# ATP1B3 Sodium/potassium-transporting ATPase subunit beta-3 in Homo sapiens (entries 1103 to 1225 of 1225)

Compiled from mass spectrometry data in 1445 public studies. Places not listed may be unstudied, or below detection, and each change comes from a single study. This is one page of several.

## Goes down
day 6 vs day 0 of neuronal differentiation [H9 human embryonic stem cells differentiating into induced neurons by NGN2 induction]: 1.5× (n=2)
day 8 vs day 0 of neuronal differentiation [H9 human embryonic stem cells differentiating into induced neurons by NGN2 induction]: 2.3× (n=2)
day 10 vs day 0 of neuronal differentiation [H9 human embryonic stem cells differentiating into induced neurons by NGN2 induction]: 2.3× (n=2)
day 12 vs day 0 of neuronal differentiation [H9 human embryonic stem cells differentiating into induced neurons by NGN2 induction]: 2.6× (n=2)
aneurysm tissue without thrombus vs control aorta [infrarenal abdominal aorta tissue from human adults]: 1.6× (n=5)
day 1 vs day 0 of doxycycline-induced NGN3 differentiation [human NGN3-inducible iPSC-derived neurons (NGN3m line) differentiated in culture]: 1.7× (n=3)
day 3 vs day 0 of doxycycline-induced NGN3 differentiation [human NGN3-inducible iPSC-derived neurons (NGN3m line) differentiated in culture]: 1.9× (n=3)
hepatocellular carcinoma vs intrahepatic cholangiocarcinoma on normal liver [fresh-frozen tumour tissue from patients with liver or bile duct cancers]: 1.7× (n=6)
bicalutamide-resistant vs parental [human LNCaP prostate cancer cells grown as 3D organoids in matrix]: 2.4× (n=4)
apalutamide-resistant vs parental [human LNCaP prostate cancer cells grown as 3D organoids in matrix]: 3.5× (n=4)
TGF-β1 (10 days) vs untreated [human MCF10A cells]: 1.4× (n=2)
MDA-MB-231 triple-negative breast cancer cells vs non-tumorigenic MCF-10A cells [human MDA-MB-231 breast cancer cells vs human MCF-10A breast epithelial cells]: 2.5× (n=9)
pomalidomide (24 h) vs DMSO [human MM.1S multiple myeloma cells]: 1.6× (n=2)
interferon gamma (M1 polarisation) vs M-CSF-only control [surface proteins of human monocyte-derived macrophages differentiated in culture from CD14+ blood monocytes]: 2.5× (n=2)
interleukin-4 (M2a polarisation) vs M-CSF-only control [surface proteins of human monocyte-derived macrophages differentiated in culture from CD14+ blood monocytes]: 2.3× (n=2)
differentiation time point 10 vs time point 1 [human iPSC-derived patterned motor neurons]: 2.2× (n=2)
day 21 neural stem cells vs day 0 iPSCs [3D neural stem cell spheroids derived from human SBAD2 iPSCs by neural induction vs human SBAD2 induced pluripotent stem cells]: 1.8× (n=5)
radioresistant OE33R vs parental radiosensitive OE33P [human OE33 oesophageal adenocarcinoma cells]: 1.6× (n=4)
PC3 prostate cancer cells vs benign RWPE-1 cells, both in MEM [human PC3 prostate cancer cells vs human RWPE-1 benign prostate epithelial cells]: 3.4× (n=3)
castration-resistant LNCaP-AI vs hormone-naive LNCaP tumours [orthotopic tumours from human LNCaP prostate cancer cells grown in the prostate of male nude mice]: 2.3× (n=3)
doxycycline-induced EWSR1-FLI1 knockdown vs untreated [human RD-ES Ewing sarcoma cells with doxycycline-inducible EWSR1-FLI1 shRNA]: 1.5× (n=3)
rosiglitazone vs DMSO (8 days) [in vitro differentiated human SGBS adipocytes]: 2× (n=3)
10 µM TBBPS vs DMSO (8 days) [in vitro differentiated human SGBS adipocytes]: 1.8× (n=4)
10 µM TCBPA vs DMSO (8 days) [in vitro differentiated human SGBS adipocytes]: 1.5× (n=4)
10 µM TCBPS vs DMSO (8 days) [in vitro differentiated human SGBS adipocytes]: 1.8× (n=4)
differentiated vs undifferentiated, wild type [human SH-SY5Y neuroblastoma cells]: 2.4× (n=3)
retinoic acid then retinoic acid plus TPA in 10% FBS for 6 days vs undifferentiated [human SH-SY5Y neuroblastoma cells]: 2.6× (n=3)
retinoic acid then retinoic acid plus TPA in 3% FBS for 6 days vs undifferentiated [human SH-SY5Y neuroblastoma cells]: 2.4× (n=3)
periprosthetic joint infection vs non-infectious arthroplasty failure [sonicate fluid from arthroplasty components removed at revision surgery from people]: 2× (n=24)
SW620 vs SW480 cells [human SW620 colorectal adenocarcinoma cells vs human SW480 colorectal adenocarcinoma cells]: 1.3× (n=3)
reconditioning with whole blood vs decellularized [tissue-engineered human veins]: 1.7× (n=15)
TA shRNA knockdown vs wild type (10 days) [human WaGa Merkel cell carcinoma cells]: 1.6× (n=3)

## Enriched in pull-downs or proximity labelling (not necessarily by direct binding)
HA-calnexin pull-down vs HA tag alone, mock-infected [anti-HA pull-downs from human A549 cells constitutively expressing HA-tagged proteins]: quantified only in CNX mock (n=4)
HA-SARS-CoV ORF3a pull-down vs control pull-down [anti-HA pull-downs from human A549 cells expressing HA-tagged viral proteins]: quantified only in SARS ORF3a (n=4)
HA-SARS-CoV-2 NSP6 pull-down vs control pull-down [anti-HA pull-downs from human A549 cells expressing HA-tagged viral proteins]: quantified only in SARS2 NSP6 (n=4)
calnexin-HA pull-down vs untagged-cell pull-down, mock-infected [anti-HA pull-downs of ER-enriched post-mitochondrial fractions from human A549 cells]: quantified only in CNX-HA mock (n=6)
extracellular vesicles vs conditioned medium [extracellular vesicles from primary human adipose-derived stem/stromal cells cultured in serum-free medium vs conditioned medium of primary human adipose-derived stem/stromal cells cultured in serum-free medium]: quantified only in ASC vesicles (n=3)
biotin-labelled surface pull-down vs no-biotin control [surface-biotinylated proteins from immortalized human astrocyte cell line]: quantified only in Astro biotin (n=3)
anti-PD-L1 proximity biotinylation pull-down vs IgG1 isotype control [streptavidin pull-downs of surface proximity-biotinylated proteins from human BLM melanoma cells]: 4.6× (n=3)
6psHA pull-down vs biotin alone [pull-downs with NeutrAvidin beads from lysates of human bone marrow stromal cells]: 2.1× (n=5)
GFP-ERCC1 R156W pull-down vs GFP alone, after UV [anti-GFP pull-downs from human ERCC1-deficient cells expressing GFP constructs]: 2× (n=4)
TurboID-KCNK3 pull-down vs YFP or empty-vector control [streptavidin pull-downs of biotinylated proteins from human cells expressing TurboID constructs]: quantified only in TurboID-KCNK3 (n=4)
APEX-KCNK3 pull-down vs YFP or empty-vector control [streptavidin pull-downs of biotinylated proteins from human cells expressing APEX constructs]: quantified only in APEX-KCNK3 (n=3)
2E7 antibody pull-down vs control IgG pull-down, both with in situ crosslinking [antibody pull-downs from live cultured human cells]: quantified only in 2E7 crosslinked (n=2)
furan-biotin BF with NBS oxidation vs DMSO only [avidin pull-downs from cultured human epithelial cells surface-labelled on ice]: quantified only in BF + NBS (n=3)
furan-biotin BF6 with NBS oxidation vs DMSO only [avidin pull-downs from cultured human epithelial cells surface-labelled on ice]: quantified only in BF6 + NBS (n=3)
ADAR1 p150 EAA mutant bait vs GFP control bait, no interferon [tagged-bait pull-downs from human Flp-In T-REx 293 cells]: 2.2× (n=3)
wild-type Sec61b pull-down vs control pull-down [Sec61b pull-downs from human HEK293 cells]: 8.1× (n=2)
wild-type Sec61b pull-down with ER stress-inducing drug vs control pull-down [Sec61b pull-downs from human HEK293 cells]: 6.9× (n=2)
PSMA4-miniTurbo pull-down vs miniTurbo-only control pull-down, both untreated [streptavidin pull-downs of biotinylated proteins from human HEK293 (Flp-In T-REx) cells expressing PSMA4-miniTurbo vs streptavidin pull-downs of biotinylated proteins from human HEK293 (Flp-In T-REx) cells expressing miniTurbo alone]: 2.6× (n=4)
EPHB6-BirA*-FLAG pull-down vs YFP-BirA*-FLAG control [streptavidin pull-downs from human Flp-In T-REx HEK293 cells expressing BirA* fusion proteins, treated with tetracycline and biotin]: 8.3× (n=3)
biotinylated glycoproteins vs non-biotinylated background, parental cells [cell surface of human 293T cells]: 130× (n=4)
biotinylated glycoproteins vs non-biotinylated background, TECPR2 mutant cells [cell surface of human 293T cells]: 77× (n=4)
FAM134B BiCAP pull-down vs control vector pull-down [anti-GFP BiCAP pull-downs from human HEK293T cells co-expressing V1 and V2 constructs]: 4.9× (n=3)
FAM134B BiCAP pull-down vs control vector pull-down, both with Torin 1 [anti-GFP BiCAP pull-downs from human HEK293T cells co-expressing V1 and V2 constructs]: 4.9× (n=3)
PLD3-FLAG pull-down vs untagged PLD3 control [anti-FLAG pull-downs from human HEK293T cells co-expressing PLD3 and FICD]: 20× (n=3)
EMC1-myc (Bpa variants) pull-down vs empty vector control [anti-myc pull-downs from human HEK293T cells]: 11× (n=4)
MCP-BEL1-VP16x2 pull-down vs unfused MCP pull-down [anti-FLAG pull-downs from human HEK293T cells expressing dCas9 and a CXCR4-targeting gRNA]: quantified only in BEL1-VP16x2 (n=4)
MCP-VP16x2-BEL1 pull-down vs unfused MCP pull-down [anti-FLAG pull-downs from human HEK293T cells expressing dCas9 and a CXCR4-targeting gRNA]: quantified only in VP16x2-BEL1 (n=4)
MCP-VIRF2-ICP4-11-MLLx3 pull-down vs unfused MCP pull-down [anti-FLAG pull-downs from human HEK293T cells expressing dCas9 and a CXCR4-targeting gRNA]: quantified only in VIRF2-ICP4-MLLx3 (n=4)
EPHA2-BirA*-FLAG BioID vs YFP-BirA*-FLAG control [streptavidin pull-downs from human HEK293 T-REx cells expressing BirA*-FLAG fusions, induced with tetracycline and treated with biotin]: 9.6× (n=3)
3D spheroids (tumor-initiating cell enriched) vs 2D culture [human L3.6pl pancreatic cancer cells]: 1.5× (n=2)
3D spheroids (tumor-initiating cell enriched) vs 2D culture [human L3.6sl pancreatic cancer cells]: 1.3× (n=2)
HA-PEAK3 pull-down vs empty vector pull-down, no EGF [anti-HA pull-downs from human MCF-10A cells]: quantified only in PEAK3 no EGF (n=3)
HA-PEAK3 pull-down vs empty vector pull-down, both with EGF for 5 min [anti-HA pull-downs from human MCF-10A cells]: quantified only in PEAK3 EGF (n=3)
galectin-9 IP vs isotype IgG IP [anti-galectin-9 immunoprecipitates from human monocyte-derived dendritic cells vs anti-IgG isotype control immunoprecipitates from human monocyte-derived dendritic cells]: quantified only in Gal9 IP (n=3)
673A-Ald probe pull-down vs DMSO no-probe control [streptavidin pull-downs from human cells with doxycycline-induced NRAS Q61R expression after 14 days of senescence induction]: 3× (n=4)
endocytosed biotinylated capture vs control capture, hypoxia [streptavidin pull-downs from patient-derived glioblastoma culture U3047MG]: 7.1× (n=3)
surface-biotinylated capture vs control capture, hypoxia [streptavidin pull-downs from patient-derived glioblastoma culture U3017MG]: 30× (n=3)
endocytosed biotinylated capture vs control capture, hypoxia [streptavidin pull-downs from patient-derived glioblastoma culture U3017MG]: 7.8× (n=3)
surface biotinylation pull-down vs non-biotinylated control [KMT2A-rearranged B-cell precursor acute lymphoblastic leukemia patient-derived xenograft cells isolated from spleens of NSG mice]: quantified only in Biotinylated (n=11)
basolateral biotinylated pull-down vs non-biotinylated background [NeutrAvidin pull-downs from polarized human T84 cell monolayers on transwell inserts]: 38× (n=4)
biotin-labelled surface pull-down vs no-biotin control [surface-biotinylated proteins from human U-87 MG glioblastoma cells]: quantified only in U87 biotin (n=3)
surface-biotinylated capture vs control capture, normoxia [streptavidin pull-downs from human U87MG glioma cells]: 37× (n=3)
surface-biotinylated capture vs control capture, hypoxia [streptavidin pull-downs from human U87MG glioma cells]: 24× (n=3)
endocytosed biotinylated capture vs control capture, normoxia [streptavidin pull-downs from human U87MG glioma cells]: 8.5× (n=3)
endocytosed biotinylated capture vs control capture, hypoxia [streptavidin pull-downs from human U87MG glioma cells]: 6.2× (n=3)

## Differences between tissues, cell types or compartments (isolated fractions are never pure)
primary adipocytes vs stromal vascular fraction [Homo sapiens]: 1.9× lower (n=7)
immune-enriched vs tumor-enriched cellular neighborhood [archival FFPE triple-negative breast cancer tissue, laser-microdissected cellular neighborhoods]: 1.7× lower (n=4)
P1 subpopulation vs unfractionated bulk sEVs [Homo sapiens cardiac progenitor cells extracellular vesicles]: 2.7× higher (n=4)
P3 subpopulation vs unfractionated bulk sEVs [Homo sapiens cardiac progenitor cells extracellular vesicles]: 2.6× lower (n=4)
P1 vs P2 subpopulation [small extracellular vesicles from human cardiac progenitor cell cultures, SEC-separated]: 3.9× higher (n=4)
P3 vs P2 subpopulation [small extracellular vesicles from human cardiac progenitor cell cultures, SEC-separated]: 2.2× lower (n=4)
membrane/organelle fraction vs cytosol, resting cells [Homo sapiens CD4+ T cells]: 3.3× higher (n=3)
isolated cerebral vessels vs bulk cortical tissue [cortical brain tissue of healthy adult humans]: 2.7× higher (n=4)
nucleus vs cytoplasm in mock-infected cells [Homo sapiens cultured cells]: 2.9× lower (n=4)
exomeres vs extracellular vesicle pellet, 2D culture [conditioned medium of human DiFi colorectal cancer cells]: quantified only in EV pellet 2D (n=3)
supermeres vs extracellular vesicle pellet, 2D culture [conditioned medium of human DiFi colorectal cancer cells]: quantified only in EV pellet 2D (n=3)
exomeres vs extracellular vesicle pellet, 3D culture [conditioned medium of human DiFi colorectal cancer cells]: quantified only in EV pellet 3D (n=3)
supermeres vs extracellular vesicle pellet, 3D culture [conditioned medium of human DiFi colorectal cancer cells]: quantified only in EV pellet 3D (n=3)
non-vesicular fraction vs small EVs [conditioned medium of human DiFi colorectal cancer cells grown in a 3D hollow-fiber bioreactor]: 11× lower (n=4)
FOXJ1-positive vs FOXJ1-negative epithelium [laser-microdissected epithelial cells from human fallopian tube lesions and high-grade serous carcinoma]: 1.9× lower (n=25)
fibroblasts vs iPSCs [Homo sapiens]: 2.1× lower (n=3)
foreskin fibroblasts vs H9 embryonic stem cells [Homo sapiens]: 1.5× lower (n=3)
foreskin fibroblasts vs HS980 embryonic stem cells [Homo sapiens]: 1.5× lower (n=3)
plasma membrane vs crude membrane in HBMEC/ciB cells [Homo sapiens HBMEC/ciB cells]: 1.9× higher (n=3)
plasma membrane vs crude membrane in hCMEC/D3 cells [Homo sapiens hCMEC/D3 cells]: 1.9× higher (n=3)
nuclear fraction vs cytoplasmic fraction [Homo sapiens HEK293F cells]: 2× lower (n=4)
microsomes vs cell lysate [human HEK293T cells expressing cleavable epitope-tagged REEP5]: 1.9× higher (n=3)
microsomes vs cell lysate [human HEK293T cells expressing cleavable epitope-tagged SEC61b]: 1.4× higher (n=3)
hepatic stellate cells vs hepatocytes [Homo sapiens]: quantified only in Stellate cells (n=3)
HT-29 cells vs iPSCs [Homo sapiens]: 2× lower (n=3)
Huh-7 Lunet hepatoma cells vs HEK293 cells [Homo sapiens]: 2.7× lower (n=4)
HUVECs vs iPSCs [Homo sapiens]: 1.8× lower (n=3)
neurites vs somata, wild-type ZNF804A [Homo sapiens iPSC-derived cortical neurons]: 1.6× higher (n=5)
30,000 g pellet vs 10,000 g pellet [extracellular vesicles from conditioned medium of human Jurkat cells]: 1.9× higher (n=3)
KURAMOCHI vs NIHOVCAR3 cells [Homo sapiens]: 1.6× higher (n=6)
MoVes vs small EVs [extracellular vesicles from human MDA-MB-231 breast cancer cells]: 3.8× higher (n=3)
nucleus vs whole cell input [human neural stem cells]: 1.9× higher (n=4)
nucleus vs cytosol [human neural stem cells]: 3× higher (n=4)
hSYN1::dTomato+ neurons vs SOX2::EGFP+ progenitors at day 40 [Homo sapiens]: 1.3× lower (n=3)
stroma vs tumor epithelium [Homo sapiens]: 1.6× higher (n=15)
RKO cells vs iPSCs [Homo sapiens]: 1.3× higher (n=3)
small extracellular vesicles vs cell lysate [human SW480 colorectal cancer cells]: 16× higher (n=3)
large extracellular vesicles vs cell lysate [human SW480 colorectal cancer cells]: 16× higher (n=3)
small membrane-bound remnants vs cell lysate [human SW480 colorectal cancer cells]: 11× higher (n=3)
small extracellular vesicles vs cell lysate [human SW620 colorectal cancer cells]: 12× higher (n=3)
large extracellular vesicles vs cell lysate [human SW620 colorectal cancer cells]: 13× higher (n=3)
small membrane-bound remnants vs cell lysate [human SW620 colorectal cancer cells]: 5.9× higher (n=3)
fibroblast-like synoviocytes vs mesenchymal stromal cells [Homo sapiens]: 1.6× higher (n=5)
extracellular vesicles vs whole cell lysate [Homo sapiens trophectoderm stem cells]: 15× higher (n=6)

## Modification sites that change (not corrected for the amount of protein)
K251 acetylation (P54709): MS-275 (3 µM, 24 h) vs untreated [human HAP1 cells]: 1.3× higher (n=3)
K259 acetylation (P54709): MS-275 (3 µM, 24 h) vs untreated [human HAP1 cells]: 1.3× higher (n=3)